**LHCB2.2 (Chlorophyll a-b binding protein 2.2, chloroplastic) in Arabidopsis thaliana**

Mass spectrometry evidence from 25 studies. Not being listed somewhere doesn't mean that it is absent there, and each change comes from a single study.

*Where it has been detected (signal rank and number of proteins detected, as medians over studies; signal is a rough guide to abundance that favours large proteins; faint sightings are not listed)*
  shoot | rank 38 of 4800 (4 studies, 17 to 170)
  seedling (Arabidopsis thaliana with Actinacidiphila bryophytorum) | rank 27 of 2400 (1 study)
  seedling (Arabidopsis thaliana with Actinacidiphila cocklensis) | rank 28 of 2400 (1 study)
  seedling | rank 74 of 3800 (7 studies, 22 to 1600)
  rosette | rank 76 of 2700 (4 studies, 26 to 170)
  leaf epidermis (Arabidopsis thaliana with Fusarium graminearum) | rank 540 of 3600 (1 study)
  root | rank 2100 of 5700 (2 studies, 1500 to 2800)
  seed | rank 4200 of 7800 (1 study)
  whole plant | rank 4100 of 6500 (3 studies, 18 to 7300)

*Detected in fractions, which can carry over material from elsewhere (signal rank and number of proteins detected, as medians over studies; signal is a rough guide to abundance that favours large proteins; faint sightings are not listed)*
  leaf, thylakoid membranes | rank 19 of 1100 (1 study)
  leaf, chloroplasts | rank 39 of 1400 (1 study)
  shoot, thylakoids | rank 90 of 2600 (1 study)
  root, plasma membrane | rank 200 of 4800 (1 study)

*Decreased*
  gnat7 knockout vs wild type [rosette leaves of 7-week-old Arabidopsis thaliana Col-0 plants grown in short days]: 1.6× (n=4)
  150 mM NaCl for 2 days vs untreated, in Col-0 [seedlings of Arabidopsis thaliana Col-0]: 1.6× (n=3)
  48 h phosphate resupply vs continued phosphate starvation [shoots of Arabidopsis thaliana seedlings]: 1.7× (n=4)
  proUBQ10::sfGFP-MfnG (OMY-producing) vs wild type [shoots of 14-day-old Arabidopsis thaliana seedlings grown on MS Gelzan plates]: 2.4× (n=3)
  nitrogen starvation vs control with nitrogen [Arabidopsis thaliana Col-0 plants]: 1.7× (n=4)

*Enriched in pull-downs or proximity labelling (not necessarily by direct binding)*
  SWP73B-YFP pull-down vs YFP-only control [anti-GFP pull-downs from three-week-old Arabidopsis thaliana plants]: 3.4× (n=6)